== MGAL_10B076908, Obg-like ATPase 1 in Mytilus galloprovincialis [A0A8B6FBK7] ==

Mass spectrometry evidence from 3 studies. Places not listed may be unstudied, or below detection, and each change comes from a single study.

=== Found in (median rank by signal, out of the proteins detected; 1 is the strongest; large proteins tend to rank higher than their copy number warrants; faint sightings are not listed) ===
  gill [#460 of 3600 (1 study)]
  hemocytes [#400 of 1100 (1 study)]
  oocytes [#1100 of 2700 (1 study)]